Title: Bacillus subtilis glnA – Glutamine synthetase [P12425]

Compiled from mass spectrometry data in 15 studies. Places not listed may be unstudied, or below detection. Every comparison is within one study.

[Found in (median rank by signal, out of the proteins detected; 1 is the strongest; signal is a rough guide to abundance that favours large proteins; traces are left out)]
pellicle biofilm | no. 6 of 2500 (1 study)
spores and germinating cells | no. 33 of 1500 (1 study)
cultured cells | no. 46 of 1600 (9 studies, middle half 20 to 50)
spores | no. 140 of 1500 (2 studies, 120 to 170)

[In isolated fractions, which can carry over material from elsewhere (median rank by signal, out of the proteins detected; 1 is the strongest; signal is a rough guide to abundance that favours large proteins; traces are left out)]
cultured cells, cytosol | no. 53 of 930 (2 studies, 48 to 58)
cultured cells, soluble fraction | no. 91 of 1700 (1 study)

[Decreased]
3% ethanol (60 min) vs untreated — Bacillus subtilis PY79 wild-type cells — 1.5× (n=3)
ymcA deletion vs (p)ppGpp0 parent, late exponential phase — Bacillus subtilis 168 cells grown in LB — 1.6× (n=4)